# Mus musculus Slc7a3, Cationic amino acid transporter 3

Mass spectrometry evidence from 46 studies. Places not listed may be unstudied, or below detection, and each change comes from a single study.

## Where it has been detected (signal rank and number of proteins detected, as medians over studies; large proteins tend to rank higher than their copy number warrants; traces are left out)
• neural stem cells — no. 1100 of 3100 (1 study)
• mixed forebrain culture — no. 1500 of 3300 (1 study)
• primary neurons — no. 2600 of 9200 (1 study)
• cortex — no. 2400 of 6700 (1 study)
• pluripotent stem cells — no. 2800 of 7000 (1 study)
• Neuro-2a cells — no. 2900 of 7200 (2 studies, 2500 to 3300)
• gastruloids — no. 2400 of 5000 (1 study)
• embryonic stem cells — no. 2600 of 5000 (22 studies, middle half 2200 to 2900)
• pancreas — no. 3600 of 7400 (2 studies, 2300 to 4900)
• hypothalamus — no. 3600 of 7100 (3 studies, 3100 to 5000)
• CD8+ T cells — no. 3600 of 6400 (2 studies, 3100 to 4000)
• MIN6 cells — no. 4600 of 8300 (1 study)
• cytotoxic T cells — no. 4300 of 6800 (2 studies, 4200 to 4500)
• hippocampal neurons — no. 4800 of 8000 (1 study)
• brain — no. 4900 of 7400 (1 study)

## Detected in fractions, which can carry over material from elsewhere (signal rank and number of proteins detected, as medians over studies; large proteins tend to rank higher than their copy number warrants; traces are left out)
• embryonic stem cells, cell surface — no. 84 of 1000 (1 study)
• T-cell blasts, exosomes — no. 920 of 3500 (1 study)

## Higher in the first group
• splenic CD23+ B cells from mice, purified and stimulated in vitro | TLR9 ligand added vs none, in wild-type B cells stimulated with anti-IgM and anti-CD40 | 8.6x (n=4)
• splenic CD23+ B cells from mice, purified and stimulated in vitro | TLR9 ligand added vs none, in Rock1 knockout B cells stimulated with anti-IgM and anti-CD40 | 7.8x (n=4)
• in vitro activated cytotoxic T lymphocytes from mouse, maintained in IL-2 | Usp30 knockout vs wild type, IL-2 maintained | 1.7x (n=4)
• in vitro activated cytotoxic T lymphocytes from mouse, maintained in IL-2 | Usp30 knockout vs wild type, both restimulated with anti-CD3 for 4.5 h | 1.8x (n=4)
• in vitro activated cytotoxic T lymphocytes from mouse, maintained in IL-2 | Usp30 knockout vs wild type, both restimulated with anti-CD3 for 4.5 h plus cycloheximide | 2x (n=4)
• mouse embryonic stem cells (E14TG2a) differentiated towards epiblast-like cells | 24 h of epiblast-like cell induction vs untreated | 3.6x (n=4)
• mouse embryonic stem cells (E14TG2a) differentiated towards epiblast-like cells | 48 h of epiblast-like cell induction vs untreated | 2.9x (n=4)
• mouse embryonic stem cells (E14TG2a) differentiated towards epiblast-like cells | 72 h of epiblast-like cell induction vs untreated | 2.8x (n=4)
• mouse E14Tg2a embryonic stem cells | serum/LIF steady state vs 2iL ground state | 2.5x (n=3)
• mouse E14Tg2a embryonic stem cells | epiblast-like stem cells (72 h) vs 2iL ground state | 2.3x (n=3)
• mouse E14Tg2a embryonic stem cells | 2iL to serum/LIF for 1 day vs 2iL | 3.5x (n=3)
• mouse E14Tg2a embryonic stem cells | 2iL to serum/LIF for 3 days vs 2iL | 2.1x (n=3); this study has 3 more such comparisons
• mouse E14 embryonic stem cells cultured without feeders | hypoxia (2% O2, 48 h) vs normoxia (20% O2) | 2.6x (n=2)
• mouse embryonic stem cell-derived gastruloids | 48 h vs 0 h | 1.9x (n=3)
• pancreas of mice | cerulein-induced acute pancreatitis vs sham | 1.7x (n=6)

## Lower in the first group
• mouse embryonic stem cell-derived gastruloids | 72 h vs 0 h | 2.2x (n=3)
• mouse embryonic stem cell-derived gastruloids | 96 h vs 0 h | 3.1x (n=3)
• mouse embryonic stem cell-derived gastruloids | 120 h vs 0 h | 6.4x (n=3)

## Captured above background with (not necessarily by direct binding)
• biotinylated proteins captured from hippocampal CA1 pyramidal neurons of mice | PSD95 intrabody-TurboID vs control TurboID, AppNL-G-F mice, 6 months | 2.4x (n=4)

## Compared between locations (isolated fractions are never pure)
• Mus musculus | cranial vs spinal motor neurons, both untreated at 0 h | 2.3x higher (n=2)
• FACS-sorted cells from mouse embryonic stem cell-derived gastruloids | BFP-positive vs reporter-negative cells | quantified only in BFP-positive (n=3)
• Mus musculus T-cell blasts | exosomes vs parental cell lysate | 18x higher (n=3)